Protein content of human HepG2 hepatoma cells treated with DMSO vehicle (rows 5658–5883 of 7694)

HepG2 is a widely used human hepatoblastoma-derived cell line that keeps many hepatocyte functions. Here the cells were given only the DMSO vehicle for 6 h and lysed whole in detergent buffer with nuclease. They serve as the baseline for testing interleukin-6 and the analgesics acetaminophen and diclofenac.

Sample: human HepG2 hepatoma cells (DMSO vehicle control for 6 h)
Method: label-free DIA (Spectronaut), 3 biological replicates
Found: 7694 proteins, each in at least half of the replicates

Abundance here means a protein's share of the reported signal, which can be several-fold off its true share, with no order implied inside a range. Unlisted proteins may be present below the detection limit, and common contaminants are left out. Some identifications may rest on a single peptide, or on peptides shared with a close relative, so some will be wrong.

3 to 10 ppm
ABHD3 [Q8WU67]
ABL2 [P42684]
ACAD10 [Q6JQN1]
ADAP1 [O75689]
AFF1 [P51825]
AGAP1 [Q9UPQ3]
AKAP7 [Q9P0M2]
AKTIP [Q9H8T0]
ALG13 [Q9NP73]
ALG8 [Q9BVK2]
AP4M1 [O00189]
APOBEC3B [Q9UH17]
APP [P05067]
ARHGAP11A [Q6P4F7]
ARMC10 [Q8N2F6]
ARMH3 [Q5T2E6]
ARR3 [P36575]
ATAT1 [Q5SQI0]
B4GALT2 [O60909]
BCL10 [O95999]
BEND3 [Q5T5X7]
BRD8 [Q9H0E9]
BTBD2 [Q9BX70]
C5orf22 [Q49AR2]
C9orf72 [Q96LT7]
CASKIN2 [Q8WXE0]
CBLB [Q13191]
CCDC117 [Q8IWD4]
CCNL2 [Q96S94]
CD5L [O43866]
CDC45 [O75419]
CDKN1B [P46527]
CEBPA [P49715]
CENATAC [Q86UT8]
CENPQ [Q7L2Z9]
CLCN6 [P51797]
CLDN12 [P56749]
CLTB [P09497]
COBL [O75128]
DCP1B [Q8IZD4]
DCUN1D3 [Q8IWE4]
DGKK [Q5KSL6]
DHDDS [Q86SQ9]
DNAJC25 [Q9H1X3]
DNM3 [Q9UQ16]
DOCK4 [Q8N1I0]
DOLPP1 [Q86YN1]
DOP1B [Q9Y3R5]
DPCD [Q9BVM2]
DTX3L [Q8TDB6]
DUOX2/DUOX1 [Q9NRD8]
DYM [Q7RTS9]
E2F6 [O75461]
EEF1A2 [Q05639]
EEF1AKMT4 [P0DPD7]
EIF1B [O60739]
EIF5A2 [Q9GZV4]
ELL [P55199]
ENPP3 [O14638]
ERCC5 [P28715]
ERI3 [O43414]
EVL [Q9UI08]
FANCD2 [Q9BXW9]
FBXW11 [Q9UKB1]
FCSK [Q8N0W3]
FEM1B [Q9UK73]
FGFR1 [P11362]
FUT8 [Q9BYC5]
GCH1 [P30793]
GEMIN8 [Q9NWZ8]
GINS2 [Q9Y248]
GINS3 [Q9BRX5]
GPN3 [Q9UHW5]
GSTM4 [Q03013]
GTPBP8 [Q8N3Z3]
GTSE1 [Q9NYZ3]
HDDC3 [Q8N4P3]
HIC2 [Q96JB3]
HJURP [Q8NCD3]
IKBKG [Q9Y6K9]
IP6K1 [Q92551]
IRAK1 [P51617]
ISY1 [Q9ULR0]
JADE3 [Q92613]
KIRREL3-AS3 [Q8N7Y1]
KYAT1 [Q16773]
L1RE1 [Q9UN81]
LAMTOR1 [Q6IAA8]
LENG8 [Q96PV6]
LIMD1 [Q9UGP4]
LIPC [P11150]
LPIN2 [Q92539]
LRRC8E [Q6NSJ5]
MAF1 [Q9H063]
MAN2C1 [Q9NTJ4]
MAP7D1 [Q3KQU3]
MARVELD2 [Q8N4S9]
MDP1 [Q86V88]
MED19 [A0JLT2]
METTL21A [Q8WXB1]
MEX3D [Q86XN8]
MGAT5 [Q09328]
MICAL3 [Q7RTP6]
MINDY1 [Q8N5J2]
MINK1 [Q8N4C8]
MISP3 [Q96FF7]
MPHOSPH8 [Q99549]
MRPL42 [Q9Y6G3]
MT-CO1 [P00395]
MTFMT [Q96DP5]
MTMR3 [Q13615]
MYL9 [P24844]
NAF1 [Q96HR8]
NCKAP5L [Q9HCH0]
NCOA6 [Q14686]
NCR3LG1 [Q68D85]
NEK6 [Q9HC98]
NISCH [Q9Y2I1]
NKAPD1 [Q6ZUT1]
NME3 [Q13232]
NME4 [O00746]
NMT2 [O60551]
NR2C2 [P49116]
NRBF2 [Q96F24]
NXT1 [Q9UKK6]
OGG1 [O15527]
PARP10 [Q53GL7]
PCMTD2 [Q9NV79]
PDCD7 [Q8N8D1]
PDHA2 [P29803]
PDLIM3 [Q53GG5]
PEX1 [O43933]
PI4K2B [Q8TCG2]
PIAS2 [O75928]
PITPNM1 [O00562]
PPL [O60437]
PPP1R13L [Q8WUF5]
PRADC1 [Q9BSG0]
PRKAB1 [Q9Y478]
PTPRM [P28827]
PVR [P15151]
RAB20 [Q9NX57]
RAI1 [Q7Z5J4]
RBFA [Q8N0V3]
RBSN [Q9H1K0]
REEP3 [Q6NUK4]
REL [Q04864]
RHPN2 [Q8IUC4]
RNF170 [Q96K19]
RNF220 [Q5VTB9]
RPS6KA4 [O75676]
RSAD1 [Q9HA92]
RUSC1 [Q9BVN2]
S100A4 [P26447]
SCPEP1 [Q9HB40]
SCRN2 [Q96FV2]
SDHC [Q99643]
SDSL [Q96GA7]
SEC22A [Q96IW7]
SETD2 [Q9BYW2]
SEZ6L2 [Q6UXD5]
SHFL [Q9NUL5]
SKI [P12755]
SLC12A6 [Q9UHW9]
SLC13A5 [Q86YT5]
SLC25A33 [Q9BSK2]
SLC7A2 [P52569]
SMIM12 [Q96EX1]
SNX18 [Q96RF0]
SNX30 [Q5VWJ9]
SP3 [Q02447]
SPATA33 [Q96N06]
SPDL1 [Q96EA4]
SPG21 [Q9NZD8]
SRR [Q9GZT4]
SSH1 [Q8WYL5]
STARD4 [Q96DR4]
STAT6 [P42226]
STK38L [Q9Y2H1]
STXBP1 [P61764]
STXBP5 [Q5T5C0]
TAF12 [Q16514]
TAF1C [Q15572]
TBC1D7 [Q9P0N9]
TBC1D8B [Q0IIM8]
TBCK [Q8TEA7]
TCF7L2 [Q9NQB0]
TCTN3 [Q6NUS6]
TECPR1 [Q7Z6L1]
TEX2 [Q8IWB9]
TGFBR1 [P36897]
TLK1 [Q9UKI8]
TMBIM6 [P55061]
TMEM101 [Q96IK0]
TMEM128 [Q5BJH2]
TMEM184C [Q9NVA4]
TMEM254 [Q8TBM7]
TOMM40L [Q969M1]
TOMM6 [Q96B49]
TRAPPC11 [Q7Z392]
TRIO [O75962]
TRIT1 [Q9H3H1]
TRMT13 [Q9NUP7]
TSEN2 [Q8NCE0]
TSPAN13 [O95857]
TSR2 [Q969E8]
UBD [O15205]
UBE2F [Q969M7]
UBQLN2 [Q9UHD9]
UBTD2 [Q8WUN7]
URGCP [Q8TCY9]
USP32 [Q8NFA0]
USP48 [Q86UV5]
VPS37C [A5D8V6]
VRK3 [Q8IV63]
WASF3 [Q9UPY6]
WBP2 [Q969T9]
WDR89 [Q96FK6]
WIPI1 [Q5MNZ9]
YOD1 [Q5VVQ6]
ZFAND5 [O76080]
ZFP36L1 [Q07352]
ZFPM1 [Q8IX07]
ZFYVE21 [Q9BQ24]
ZMYND11 [Q15326]
ZNF106 [Q9H2Y7]